# Rattus norvegicus Cwc27 (Spliceosome-associated protein CWC27 homolog) [Q5XIB2]

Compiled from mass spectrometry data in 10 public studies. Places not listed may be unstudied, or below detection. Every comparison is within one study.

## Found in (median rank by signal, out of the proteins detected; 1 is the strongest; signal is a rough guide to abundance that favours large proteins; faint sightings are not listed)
- spinal cord | no. 2200 of 7100 (1 study)
- heart primordium | no. 2800 of 7200 (1 study)
- INS-1 cells | no. 2400 of 5000 (1 study)
- testis | no. 1900 of 2900 (1 study)
- INS-1 832/13 cells | no. 2000 of 3200 (1 study)
- R28 cells | no. 2400 of 4200 (1 study)
- primitive heart tube | no. 3200 of 7100 (1 study)
- INS-1E cells | no. 5000 of 10000 (1 study)
- neurointermediate lobe of pituitary | no. 4600 of 7800 (1 study)
- NR8383 cells | no. 4100 of 6000 (1 study)
- bone marrow mesenchymal stromal cells | no. 4900 of 7300 (1 study)

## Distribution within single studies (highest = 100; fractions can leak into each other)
- fractions of INS-1E cells: nucleus 100, cytoplasm 65, whole 39, membranes 13

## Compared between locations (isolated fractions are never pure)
- membrane fraction vs total lysate [Rattus norvegicus INS-1E cells]: 3.6-fold lower (n=3)
- nucleus vs total lysate [Rattus norvegicus INS-1E cells]: 2.2-fold higher (n=3)